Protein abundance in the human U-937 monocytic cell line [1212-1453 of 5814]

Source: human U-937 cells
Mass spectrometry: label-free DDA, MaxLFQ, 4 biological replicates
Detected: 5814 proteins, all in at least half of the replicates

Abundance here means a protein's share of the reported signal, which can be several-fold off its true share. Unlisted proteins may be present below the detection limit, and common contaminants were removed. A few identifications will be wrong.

gene name	amount (%)
FAM120A	0.014
IKZF1	0.014
CDK6	0.014
DDX23	0.014
ANXA4	0.014
PGRMC1	0.014
PGAM5	0.014
JPT1	0.014
BTF3L4	0.014
SULT1A3	0.014
SYMPK	0.014
SNW1	0.014
ATP6V1C1	0.014
PNPT1	0.014
ALDOC	0.014
PRKAR1A	0.014
GALK1	0.014
PPA2	0.014
FANCI	0.014
ATG3	0.014
UQCRH	0.014
PIR	0.014
SLC16A3	0.014
CHMP4B	0.014
PPID	0.014
GORASP2	0.014
ATP5MG	0.014
VAV1	0.014
SRCAP	0.014
SRPK1	0.014
RSU1	0.014
GFPT1	0.014
UMPS	0.014
SQSTM1	0.014
STOM	0.014
METAP2	0.014
YY1	0.014
PLRG1	0.014
CAB39	0.014
TIMM13	0.014
UBE2D3/UBE2D2	0.014
ACP1	0.014
OXSR1	0.014
SRP54	0.014
ADISSP	0.014
PLPBP	0.014
FUBP3	0.014
LUC7L3	0.014
ITGA5	0.014
EWSR1	0.014
EBNA1BP2	0.014
SLC1A4	0.014
PUS1	0.014
CYB5R3	0.014
TTLL12	0.014
PSPC1	0.014
GSTK1	0.014
NAA50	0.014
CUL1	0.013
DBNL	0.013
SF3B5	0.013
ENSA	0.013
PRPF4	0.013
FDFT1	0.013
TM9SF2	0.013
STK10	0.013
GGCT	0.013
RRP9	0.013
APOBR	0.013
USP39	0.013
SARS1	0.013
ZRANB2	0.013
ARMC6	0.013
NUDCD1	0.013
NOC3L	0.013
POP1	0.013
CAPN1	0.013
UCK2	0.013
SNX3	0.013
TMED9	0.013
ACTL6A	0.013
CLIC4	0.013
ARHGAP15	0.013
DDX42	0.013
BID	0.013
CD99	0.013
HBS1L	0.013
SERPINB6	0.013
WDR82	0.013
DLAT	0.013
OGDH	0.013
SPN	0.013
FXR1	0.013
NAE1	0.013
P4HA1	0.013
ALDH4A1	0.013
NUP153	0.013
USP10	0.013
TAX1BP1	0.013
COPS4	0.013
ADAM10	0.013
SULT1A1/SULT1A2	0.013
SF3B6	0.013
ELAC2	0.013
CYFIP1	0.013
AP3D1	0.013
CTSZ	0.013
NT5C2	0.013
USP9X	0.013
COMMD2	0.013
DECR1	0.013
UTRN	0.013
SRSF9	0.013
MCMBP	0.013
TXNDC12	0.013
AKR7A2	0.013
PSMD5	0.013
MGST3	0.013
PM20D2	0.013
TBCE	0.013
RAC1	0.013
BLVRA	0.013
COX5B	0.013
RAB3GAP2	0.013
PSMD10	0.013
CUTA	0.013
TST	0.013
RPL37A	0.013
PYGB	0.013
NMT1	0.012
RRS1	0.012
MLEC	0.012
GIGYF2	0.012
CHAMP1	0.012
XPOT	0.012
IGF2BP3	0.012
FAM98B	0.012
KPNA4	0.012
XPO7	0.012
CLPX	0.012
TFAM	0.012
FMNL1	0.012
PFDN1	0.012
ROCK2	0.012
ATP5IF1	0.012
NCLN	0.012
NOP14	0.012
CD36	0.012
PRPF31	0.012
NIFK	0.012
GPD2	0.012
WDR36	0.012
DNAJB1	0.012
PPP1R12A	0.012
GATAD2A	0.012
TBL1XR1	0.012
RBM12	0.012
SSBP1	0.012
HNRNPH2	0.012
M6PR	0.012
AIP	0.012
SLC25A24	0.012
KDM1A	0.012
MAPK14	0.012
SLC25A13	0.012
TIMM50	0.012
PHF5A	0.012
ILKAP	0.012
PXK	0.012
ATP5F1D	0.012
RO60	0.012
ACADM	0.012
ADPGK	0.012
PITPNB	0.012
CWC27	0.012
RAD50	0.012
GFM1	0.012
NDRG1	0.012
AP3B1	0.012
FAM50A	0.012
SPCS2	0.012
UAP1L1	0.012
CDC73	0.012
PRKAR2A	0.012
SWAP70	0.012
UTP14A	0.012
ILK	0.012
CST7	0.012
ZMPSTE24	0.012
LIMA1	0.012
BRD4	0.012
CPSF1	0.012
TRMT6	0.012
TAF15	0.012
CIAO1	0.012
UROD	0.012
NIBAN1	0.012
CYCS	0.012
ATP13A1	0.012
UBR5	0.012
CLNS1A	0.012
SEC16A	0.012
PSMB5	0.012
SMARCD2	0.012
SEC23IP	0.012
DYNLL1	0.011
UBXN1	0.011
TMED2	0.011
DLST	0.011
GOLM1	0.011
SDF4	0.011
MAD1L1	0.011
UTP20	0.011
DHCR24	0.011
HMOX2	0.011
UBQLN1	0.011
COX6B1	0.011
RBM10	0.011
ARGLU1	0.011
EBP	0.011
EPB41	0.011
RBM26	0.011
CPSF3	0.011
MESD	0.011
TSR1	0.011
SCAMP2	0.011
ZNF638	0.011
GPX4	0.011
TACC3	0.011
SNX2	0.011
DOCK8	0.011
GAK	0.011
TUBB6	0.011
UQCRFS1/UQCRFS1P1	0.011
KLC1	0.011
AP1M1	0.011
DCXR	0.011
ARHGAP4	0.011
CAPN2	0.011
PWP2	0.011
RNF20	0.011
TIMM8B	0.011